# 23687393 (Chromo domain-containing protein), Aedes aegypti

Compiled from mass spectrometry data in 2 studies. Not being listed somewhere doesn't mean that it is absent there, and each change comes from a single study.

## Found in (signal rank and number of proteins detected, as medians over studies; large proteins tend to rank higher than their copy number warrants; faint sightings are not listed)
- Aag-2 cells  no. 290 of 1400 (1 study)
- testis (Aedes aegypti with Wolbachia pipientis)  no. 1100 of 2400 (1 study)

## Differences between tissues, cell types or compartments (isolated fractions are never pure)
- Aedes aegypti; early embryo vs testis: quantified only in testis (n=3)